**PREB (Prolactin regulatory element binding) in Chlorocebus sabaeus**

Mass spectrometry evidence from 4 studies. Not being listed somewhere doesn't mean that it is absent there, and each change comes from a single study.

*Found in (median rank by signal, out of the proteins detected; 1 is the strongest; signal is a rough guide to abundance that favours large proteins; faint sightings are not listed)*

* Vero E6 cells [no. 1300 of 5100 (2 studies, 490 to 2100)]
* COS-7 cells [no. 1800 of 7900 (1 study)]
* Vero E6 cells (Chlorocebus sabaeus with Severe acute respiratory syndrome coronavirus 2) [no. 1400 of 4400 (3 studies, 480 to 2500)]